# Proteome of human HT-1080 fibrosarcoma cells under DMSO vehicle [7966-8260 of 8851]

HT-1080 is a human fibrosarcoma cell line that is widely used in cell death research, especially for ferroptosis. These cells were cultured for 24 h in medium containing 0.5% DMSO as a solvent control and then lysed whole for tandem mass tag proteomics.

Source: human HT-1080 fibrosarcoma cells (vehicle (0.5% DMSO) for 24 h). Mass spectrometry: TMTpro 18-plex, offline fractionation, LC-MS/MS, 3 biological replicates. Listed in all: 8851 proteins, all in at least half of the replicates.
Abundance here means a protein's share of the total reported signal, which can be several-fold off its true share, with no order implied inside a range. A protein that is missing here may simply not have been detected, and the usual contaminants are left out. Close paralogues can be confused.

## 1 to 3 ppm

| symbol | name |
| --- | --- |
| ABHD5 | 1-acylglycerol-3-phosphate O-acyltransferase ABHD5 |
| ANKRD10 | Ankyrin repeat domain-containing protein 10 |
| BORA | Isoform of Q6PGQ7, Protein aurora borealis |
| C5orf34 | Uncharacterized protein C5orf34 |
| CA2 | Carbonic anhydrase 2 |
| CEP112 | Centrosomal protein of 112 kDa |
| CHPT1 | Cholinephosphotransferase 1 |
| CROCC2 | Isoform of H7BZ55, Ciliary rootlet coiled-coil, rootletin family member 2 |
| DONSON | Protein downstream neighbor of Son |
| EID1 | EP300-interacting inhibitor of differentiation 1 |
| ELFN1 | Protein ELFN1 |
| ENOX2 | Isoform of Q16206, Ecto-NOX disulfide-thiol exchanger 2 |
| FAM174A | Membrane protein FAM174A |
| FGD4 | Isoform of Q96M96, FYVE, RhoGEF and PH domain containing 4 |
| FGFRL1 | Fibroblast growth factor receptor-like 1 |
| FOXN3 | Forkhead box protein N3 |
| HSD3B7 | 3 beta-hydroxysteroid dehydrogenase type 7 |
| MANEAL | Glycoprotein endo-alpha-1,2-mannosidase-like protein |
| MAP2 | Isoform of P11137, Microtubule-associated protein |
| MKNK2 | MAP kinase-interacting serine/threonine-protein kinase 2 |
| MKRN3 | E3 ubiquitin-protein ligase makorin-3 |
| MLX | Max-like protein X |
| MLXIP | MLX-interacting protein |
| MORN2 | Isoform of Q502X0, MORN repeat containing 2 |
| OASL | 2'-5'-oligoadenylate synthase-like protein |
| ODC1 | Ornithine decarboxylase |
| OGDHL | 2-oxoglutarate dehydrogenase-like, mitochondrial |
| PCDHGA4 | Protocadherin gamma-A4 |
| PDZRN3 | E3 ubiquitin-protein ligase PDZRN3 |
| PGM5 | Phosphoglucomutase-like protein 5 |
| PKP1 | Plakophilin-1 |
| PRG4 | Proteoglycan 4 |
| PRMT2 | Protein arginine N-methyltransferase 2 |
| PTER | N-acetyltaurine hydrolase |
| RAB11FIP3 | Rab11 family-interacting protein 3 |
| REL | Proto-oncogene c-Rel |
| RFX7 | DNA-binding protein RFX7 |
| RIMKLB | Beta-citrylglutamate synthase B |
| RIT1 | GTP-binding protein Rit1 |
| S100A3 | Protein S100-A3 |
| SIK1B | Putative serine/threonine-protein kinase SIK1B |
| SLC25A28 | Mitoferrin-2 |
| SMIM13 | Small integral membrane protein 13 |
| SNX21 | Sorting nexin-21 |
| SPHK2 | Sphingosine kinase 2 |
| TCTN3 | Isoform of Q6NUS6, Chromosome 10 open reading frame 61 |
| TESMIN | Tesmin |
| TMEM163 | Transmembrane protein 163 |
| TRIM39 | E3 ubiquitin-protein ligase TRIM39 |
| TULP4 | Tubby-related protein 4 |
| TXNRD3 | Isoform of Q86VQ6, thioredoxin-disulfide reductase |
| UTP14C | U3 small nucleolar RNA-associated protein 14 homolog C |
| ZBTB26 | Zinc finger and BTB domain-containing protein 26 |
| ZDBF2 | DBF4-type zinc finger-containing protein 2 |
| ZNF174 | Zinc finger protein 174 |
| ZNF518A | Zinc finger protein 518A |
| ZNF594 | Zinc finger protein 594 |
| ZSWIM6 | Zinc finger SWIM domain-containing protein 6 |

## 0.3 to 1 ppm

| gene | protein name |
| --- | --- |
| A0A494C100 | readthrough, DNA helicase |
| ABCA2 | Isoform of Q9BZC7, ATP-binding cassette sub-family A member 2 |
| ABCC10 | ATP-binding cassette sub-family C member 10 |
| ABHD17A | Alpha/beta hydrolase domain-containing protein 17A |
| ACTA1 | Actin, alpha skeletal muscle |
| ACVR1B | Activin receptor type-1B |
| ADAM22 | Disintegrin and metalloproteinase domain-containing protein 22 |
| ADCK1 | AarF domain-containing protein kinase 1 |
| AEN | Apoptosis-enhancing nuclease |
| AHI1 | Jouberin |
| AKIRIN2 | Akirin-2 |
| AMPH | Amphiphysin |
| AP1S2 | AP-1 complex subunit sigma-2 |
| APPBP2 | Amyloid protein-binding protein 2 |
| ARF3 | ADP-ribosylation factor 3 |
| ASIC1 | Acid-sensing ion channel 1 |
| ASPHD1 | Aspartate beta-hydroxylase domain-containing protein 1 |
| ATG4D | Cysteine protease ATG4D |
| BAG1 | Isoform of Q99933, BAG family molecular chaperone regulator 1 |
| BAZ2B | Isoform of Q9UIF8, Bromodomain adjacent to zinc finger domain 2B |
| BBS2 | Isoform of Q9BXC9, Bardet-Biedl syndrome 2 protein homolog |
| BCL2A1 | Bcl-2-related protein A1 |
| BCL3 | B-cell lymphoma 3 protein |
| BHMT | Betaine--homocysteine S-methyltransferase 1 |
| BICRAL | BRD4-interacting chromatin-remodeling complex-associated protein-like |
| BMPR1B | Bone morphogenetic protein receptor type-1B |
| BTBD3 | BTB/POZ domain-containing protein 3 |
| BTBD8 | BTB/POZ domain-containing protein 8 |
| C14orf93 | Uncharacterized protein C14orf93 |
| C15orf48 | Isoform of Q9C002, Chromosome 15 open reading frame 48 |
| C1S | Complement C1s subcomponent |
| CACNB1 | Voltage-dependent L-type calcium channel subunit beta-1 |
| CBARP | Isoform of Q8N350, CACN subunit beta associated regulatory protein |
| CCDC106 | Coiled-coil domain-containing protein 106 |
| CCDC28B | Coiled-coil domain-containing protein 28B |
| CCDC66 | Coiled-coil domain-containing protein 66 |
| CEP15 | Centrosomal protein 15 |
| CEP162 | Centrosomal protein of 162 kDa |
| CEP89 | Centrosomal protein of 89 kDa |
| CERS6 | Ceramide synthase 6 |
| CFAP410 | Cilia- and flagella-associated protein 410 |
| CIAO3 | Cytosolic iron-sulfur assembly component 3 |
| CIBAR1 | CBY1-interacting BAR domain-containing protein 1 |
| CLK2 | Dual specificity protein kinase CLK2 |
| CNOT6L | CCR4-NOT transcription complex subunit 6-like |
| COQ4 | Ubiquinone biosynthesis protein COQ4 homolog, mitochondrial |
| CRABP2 | Cellular retinoic acid-binding protein 2 |
| CRTC1 | CREB-regulated transcription coactivator 1 |
| CSGALNACT1 | Chondroitin sulfate N-acetylgalactosaminyltransferase 1 |
| CXXC5 | CXXC-type zinc finger protein 5 |
| CYB5D2 | Neuferricin |
| DAGLA | Diacylglycerol lipase-alpha |
| DALRD3 | DALR anticodon-binding domain-containing protein 3 |
| DCLK2 | Serine/threonine-protein kinase DCLK2 |
| DCLRE1B | 5' exonuclease Apollo |
| DERPC | Decreased expression in renal and prostate cancer protein |
| DGCR6L | Protein DGCR6L |
| DISP2 | Protein dispatched homolog 2 |
| DNA2 | DNA replication ATP-dependent helicase/nuclease DNA2 |
| DNM3 | Dynamin-3 |
| DRP2 | Dystrophin-related protein 2 |
| E4F1 | Transcription factor E4F1 |
| E9PBE3 | BBSome complex member BBS5 |
| EDNRA | Endothelin-1 receptor |
| EEIG1 | Early estrogen-induced gene 1 protein |
| EEIG2 | EEIG family member 2 |
| EFHC1 | Isoform of Q5JVL4, EF-hand domain containing 1 |
| EVA1B | Protein eva-1 homolog B |
| FAM120C | Constitutive coactivator of PPAR-gamma-like protein 2 |
| FAM171A2 | Protein FAM171A2 |
| FAM53C | Protein FAM53C |
| FBXL3 | F-box/LRR-repeat protein 3 |
| FBXO31 | Isoform of Q5XUX0, F-box protein 31 |
| FHIP1A | FHF complex subunit HOOK-interacting protein 1A |
| FMN2 | Formin-2 |
| FRAS1 | Extracellular matrix organizing protein FRAS1 |
| GCNT2 | N-acetyllactosaminide beta-1,6-N-acetylglucosaminyl-transferase |
| GDPGP1 | GDP-D-glucose phosphorylase 1 |
| GLI4 | Zinc finger protein GLI4 |
| GNB5 | Guanine nucleotide-binding protein subunit beta-5 |
| GPANK1 | Isoform of O95872, G patch domain and ankyrin repeat-containing protein 1 |
| GREB1 | Protein GREB1 |
| GRK5 | G protein-coupled receptor kinase 5 |
| GSDMA | Gasdermin-A |
| HBP1 | HMG box-containing protein 1 |
| HELB | DNA helicase B |
| HFE | Hereditary hemochromatosis protein |
| HOXD8 | Homeobox protein Hox-D8 |
| IER2 | Immediate early response gene 2 protein |
| IFIH1 | Interferon-induced helicase C domain-containing protein 1 |
| IFNAR1 | Interferon alpha/beta receptor 1 |
| IFNAR2-IL10RB | readthrough, Fibronectin type-III domain-containing protein |
| IFT52 | Intraflagellar transport protein 52 homolog |
| ITGB3BP | Centromere protein R |
| KAZN | Kazrin |
| KCNH1 | Voltage-gated delayed rectifier potassium channel KCNH1 |
| KDM7A | Lysine-specific demethylase 7A |
| KHK | Ketohexokinase |
| KLF2 | Krueppel-like factor 2 |
| KLF7 | Krueppel-like factor 7 |
| KLHL15 | Isoform of Q96M94, Kelch-like protein 15 |
| KLHL25 | Kelch-like protein 25 |
| KMT5B | Histone-lysine N-methyltransferase KMT5B |
| LAPTM4A | Lysosomal-associated transmembrane protein 4A |
| LAPTM4B | Lysosomal-associated transmembrane protein 4B |
| LEF1 | Lymphoid enhancer-binding factor 1 |
| LIFR | Leukemia inhibitory factor receptor |
| LIN52 | Isoform of Q52LA3, Protein lin-52 homolog |
| LMBR1L | Protein LMBR1L |
| LRRC28 | Leucine-rich repeat-containing protein 28 |
| MAP2K5 | Dual specificity mitogen-activated protein kinase kinase 5 |
| MAP3K1 | Mitogen-activated protein kinase kinase kinase 1 |
| MAP3K11 | Mitogen-activated protein kinase kinase kinase 11 |
| MAP4K2 | Mitogen-activated protein kinase kinase kinase kinase 2 |
| MAPK7 | Mitogen-activated protein kinase 7 |
| MAPK8IP3 | Isoform of Q9UPT6, Mitogen-activated protein kinase 8 interacting protein 3 |
| MARK4 | MAP/microtubule affinity-regulating kinase 4 |
| MCTP1 | Multiple C2 and transmembrane domain-containing protein 1 |
| MDM4 | Protein Mdm4 |
| METTL25 | Probable methyltransferase-like protein 25 |
| MLF1 | Isoform of P58340, Myeloid leukemia factor 1 |
| MTHFR | Isoform of P42898, Methylenetetrahydrofolate reductase |
| MYO7A | Unconventional myosin-VIIa |
| NACC2 | Nucleus accumbens-associated protein 2 |
| NCF2 | Neutrophil cytosol factor 2 |
| NPHP1 | Nephrocystin-1 |
| NR1D2 | Nuclear receptor subfamily 1 group D member 2 |
| NRSN2 | Neurensin-2 |
| NUDT4B | Diphosphoinositol polyphosphate phosphohydrolase NUDT4B |
| PAPPA2 | Pappalysin-2 |
| PER2 | Period circadian protein homolog 2 |
| PGPEP1 | Pyroglutamyl-peptidase 1 |
| PGS1 | CDP-diacylglycerol--glycerol-3-phosphate 3-phosphatidyltransferase, mitochondrial |
| PIGA | Phosphatidylinositol N-acetylglucosaminyltransferase subunit A |
| PIK3AP1 | Phosphoinositide 3-kinase adapter protein 1 |
| PIMREG | Protein PIMREG |
| PLXNA3 | Plexin-A3 |
| PMS2CL | Protein PMS2CL |
| PODXL2 | Podocalyxin-like protein 2 |
| PPM1H | Protein phosphatase 1H |
| PRDM4 | PR domain zinc finger protein 4 |
| PRKD3 | Serine/threonine-protein kinase D3 |
| PROSER3 | Isoform of Q2NL68, Proline and serine rich 3 |
| PRPH | Peripherin |
| PRR3 | Proline-rich protein 3 |
| PSD4 | PH and SEC7 domain-containing protein 4 |
| PTPN3 | Tyrosine-protein phosphatase non-receptor type 3 |
| PYCARD | Apoptosis-associated speck-like protein containing a CARD |
| RAD51D | DNA repair protein RAD51 homolog 4 |
| RAD52 | DNA repair protein RAD52 homolog |
| RAD54L | DNA repair and recombination protein RAD54-like |
| RADX | RPA-related protein RADX |
| RASGRF2 | Ras-specific guanine nucleotide-releasing factor 2 |
| RBM48 | RNA-binding protein 48 |
| RBMS3 | Isoform of Q6XE24, RNA binding motif single stranded interacting protein 3 |
| REV3L | DNA polymerase zeta catalytic subunit |
| RFX3 | Transcription factor RFX3 |
| RGPD6 | Isoform of O14715, RANBP2 like and GRIP domain containing 6 |
| RGS14 | Regulator of G-protein signaling 14 |
| RNF144A | E3 ubiquitin-protein ligase RNF144A |
| RTL6 | Retrotransposon Gag-like protein 6 |
| SAPCD2 | Suppressor APC domain-containing protein 2 |
| SETDB2 | Isoform of Q96T68, Histone-lysine N-methyltransferase SETDB2 |
| SFXN5 | Sideroflexin-5 |
| SHANK1 | Isoform of Q9Y566, SH3 and multiple ankyrin repeat domains 1 |
| SIAH1 | E3 ubiquitin-protein ligase SIAH1 |
| SIDT2 | Isoform of Q8NBJ9, SID1 transmembrane family member 2 |
| SLC35A2 | UDP-galactose translocator |
| SLC4A8 | Electroneutral sodium bicarbonate exchanger 1 |
| SMIM11 | Small integral membrane protein 11 |
| SMIM12 | Small integral membrane protein 12 |
| SNRNP35 | U11/U12 small nuclear ribonucleoprotein 35 kDa protein |
| SP100 | Nuclear autoantigen Sp-100 |
| SP2 | Transcription factor Sp2 |
| SPIN4 | Spindlin-4 |
| SPON1 | Spondin-1 |
| SRR | Serine racemase |
| STARD10 | START domain-containing protein 10 |
| STXBP4 | Syntaxin-binding protein 4 |
| STYXL1 | Serine/threonine/tyrosine-interacting-like protein 1 |
| TAF1B | TATA box-binding protein-associated factor RNA polymerase I subunit B |
| TARS3 | Threonine--tRNA ligase 2, cytoplasmic |
| TBKBP1 | TANK-binding kinase 1-binding protein 1 |
| TCEAL8 | Transcription elongation factor A protein-like 8 |
| TEAD3 | Isoform of Q99594, Transcriptional enhancer factor TEF-5 |
| THSD1 | Thrombospondin type-1 domain-containing protein 1 |
| TM7SF3 | Transmembrane 7 superfamily member 3 |
| TMCO4 | Transmembrane and coiled-coil domain-containing protein 4 |
| TMEM141 | Transmembrane protein 141 |
| TMEM158 | Transmembrane protein 158 |
| TMEM175 | Endosomal/lysosomal proton channel TMEM175 |
| TMEM184C | Transmembrane protein 184C |
| TMEM242 | Transmembrane protein 242 |
| TMEM51 | Transmembrane protein 51 |
| TMEM98 | Transmembrane protein 98 |
| TMLHE | Trimethyllysine dioxygenase, mitochondrial |
| TMUB2 | Transmembrane and ubiquitin-like domain-containing protein 2 |
| TNFAIP8L3 | Tumor necrosis factor alpha-induced protein 8-like protein 3 |
| TNFRSF8 | Tumor necrosis factor receptor superfamily member 8 |
| TRIM37 | E3 ubiquitin-protein ligase TRIM37 |
| TSC22D3 | TSC22 domain family protein 3 |
| TSEN15 | Isoform of Q8WW01, tRNA splicing endonuclease subunit 15 |
| TUBD1 | Tubulin delta chain |
| TUBG2 | Tubulin gamma-2 chain |
| TWIST2 | Twist-related protein 2 |
| U2AF1L4 | Splicing factor U2AF 26 kDa subunit |
| UBE2B | Ubiquitin-conjugating enzyme E2 B |
| UFSP1 | Ufm1-specific protease 1 |
| URM1 | Ubiquitin-related modifier 1 |
| USP35 | Ubiquitin carboxyl-terminal hydrolase 35 |
| USP9Y | Ubiquitin carboxyl-terminal hydrolase 9Y |
| WBP1L | WW domain binding protein 1-like |
| WTIP | Wilms tumor protein 1-interacting protein |
| YY1AP1 | YY1-associated protein 1 |
| ZBTB41 | Zinc finger and BTB domain-containing protein 41 |
| ZFP1 | Zinc finger protein 1 homolog |
| ZFP37 | Zinc finger protein 37 homolog |
| ZFP64 | Zinc finger protein 64 |
| ZMYND19 | Zinc finger MYND domain-containing protein 19 |
| ZNF226 | Zinc finger protein 226 |
| ZNF254 | Zinc finger protein 254 |
| ZNF275 | Zinc finger protein 275 |
| ZNF304 | Isoform of Q9HCX3, Zinc finger protein 304 |
| ZNF35 | Zinc finger protein 35 |
| ZNF397 | Zinc finger protein 397 |
| ZNF526 | Zinc finger protein 526 |
| ZNF549 | Zinc finger protein 549 |
| ZNF573 | Zinc finger protein 573 |
| ZNF670 | Zinc finger protein 670 |
| ZNF672 | Zinc finger protein 672 |
| ZNF707 | Zinc finger protein 707 |
| ZNF749 | Zinc finger protein 749 |
| ZNF805 | Zinc finger protein 805 |
| ZNF84 | Zinc finger protein 84 |
| ZNRF3 | E3 ubiquitin-protein ligase ZNRF3 |
| ZSCAN12 | Zinc finger and SCAN domain-containing protein 12 |
| ZSCAN29 | Zinc finger and SCAN domain-containing protein 29 |